## DNAJA1 (DnaJ heat shock protein family (Hsp40) member A1), Macaca fascicularis

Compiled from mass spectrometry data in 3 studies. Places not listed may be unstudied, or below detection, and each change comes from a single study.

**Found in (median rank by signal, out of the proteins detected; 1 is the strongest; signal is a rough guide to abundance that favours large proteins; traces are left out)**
* spinal cord; no. 820 of 5200 (1 study)
* cerebral cortex; no. 840 of 5300 (1 study)
* liver; no. 2000 of 4300 (1 study)

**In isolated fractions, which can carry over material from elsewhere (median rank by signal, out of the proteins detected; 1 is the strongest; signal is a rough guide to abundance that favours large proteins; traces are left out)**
* cerebral cortex, synaptosomes; no. 1300 of 7900 (1 study)